**H1f10 (H1.10 linker histone), Rattus norvegicus [D3ZIX4]**

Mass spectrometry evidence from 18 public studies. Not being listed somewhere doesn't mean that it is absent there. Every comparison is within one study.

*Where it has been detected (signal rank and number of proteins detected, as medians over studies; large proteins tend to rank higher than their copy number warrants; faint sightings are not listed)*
  INS-1E cells: #720 of 6300 (2 studies, 700 to 740)
  lung: #1500 of 7600 (2 studies, 1400 to 1600)
  cultured neuronal cells: #1800 of 6300 (1 study)
  INS-1 cells: #1700 of 5000 (1 study)
  hippocampus: #2200 of 7300 (2 studies, 1300 to 3100)
  atrial cardiomyocytes: #1800 of 4400 (1 study)
  astrocytes: #1900 of 3700 (1 study)
  testis: #2600 of 5600 (1 study)
  glomerulus: #2800 of 6200 (1 study)
  kidney: #3300 of 7300 (3 studies, 3000 to 4900)
  cortical neurons: #3000 of 4700 (1 study)
  cerebellum molecular layer: #3500 of 5100 (1 study)
  kidney tubules: #3800 of 5900 (1 study)
  bone marrow mesenchymal stromal cells: #4900 of 7300 (1 study)
  spinal cord: #4900 of 7100 (1 study)

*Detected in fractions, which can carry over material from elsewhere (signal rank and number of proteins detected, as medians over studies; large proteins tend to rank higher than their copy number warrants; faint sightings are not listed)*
  INS-1E cells, nucleus: #180 of 9300 (1 study)
  INS-1E cells, membranes: #490 of 9300 (1 study)

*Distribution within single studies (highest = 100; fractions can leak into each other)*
  lung 100, testis 49, kidney 31, skeletal muscle 22
  fractions of INS-1E cells: nucleus 100, membranes 18, whole 13, cytoplasm 1

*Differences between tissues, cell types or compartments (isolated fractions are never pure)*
  defect callus with scaffold vs contralateral bone, diabetic rats, 21 days — femoral bone tissue of rats — 1.6-fold higher (n=4)
  cytoplasm vs total lysate — Rattus norvegicus INS-1E cells — 32-fold lower (n=3)
  nucleus vs total lysate — Rattus norvegicus INS-1E cells — 7.1-fold higher (n=3)
  lung vs kidney — Rattus norvegicus — 3.1-fold higher (n=4)
  testis vs kidney — Rattus norvegicus — 1.7-fold higher (n=4)